tah18, NADPH-dependent diflavin oxidoreductase 1 in Schizosaccharomyces pombe [O94613]

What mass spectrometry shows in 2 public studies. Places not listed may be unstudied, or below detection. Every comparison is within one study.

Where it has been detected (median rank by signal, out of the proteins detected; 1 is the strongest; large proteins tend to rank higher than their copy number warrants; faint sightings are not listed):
cultured cells: rank 1900 of 3600 (1 study)

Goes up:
phosphate-free medium for 12 h vs before starvation, in Schizosaccharomyces pombe whole-cell lysates: 1.3×
phosphate-free medium for 24 h vs before starvation, in Schizosaccharomyces pombe whole-cell lysates: 1.4×